## mrpl-24, Large ribosomal subunit protein uL24m, Caenorhabditis elegans

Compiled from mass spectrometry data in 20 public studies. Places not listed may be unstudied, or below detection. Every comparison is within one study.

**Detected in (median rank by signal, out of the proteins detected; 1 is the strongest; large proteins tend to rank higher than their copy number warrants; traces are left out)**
• L4 larva	#1400 of 6000 (1 study)
• gonad	#960 of 2500 (1 study)
• whole organism	#1400 of 3800 (5 studies, 440 to 1700)
• whole animal	#1700 of 5000 (3 studies, 1300 to 2400)
• whole body	#1800 of 5200 (6 studies, 1000 to 2700)
• young adult	#2000 of 5200 (2 studies, 1500 to 2600)
• larva	#1700 of 3300 (1 study)

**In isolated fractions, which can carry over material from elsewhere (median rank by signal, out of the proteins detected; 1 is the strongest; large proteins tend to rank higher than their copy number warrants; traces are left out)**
• L4 larva, mitochondria	#1600 of 5900 (1 study)

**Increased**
• added Sip1 vs no added chaperone [soluble fraction of lysate from non-synchronized hsp-17 deletion Caenorhabditis elegans heated at 37 °C]: 1.7× (n=4)
• daf-2(e1370) vs wild type, both at day 15 of adulthood [whole adult C. elegans worms]: 1.7× (n=4)

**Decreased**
• day 6 vs day 0, wild type [insoluble protein aggregates from Caenorhabditis elegans]: 1.7× (n=3)
• day 15 vs day 1 of adulthood, wild type [whole adult C. elegans worms]: 1.5× (n=4)
• adult day 12 vs adult day 2, both control RNAi [whole adult Caenorhabditis elegans worms fed E. coli HT115]: 1.6× (n=5)

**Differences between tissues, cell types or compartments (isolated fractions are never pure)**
• gonad vs intestine, single-worm tissue [Caenorhabditis elegans]: 4.9× higher (n=6)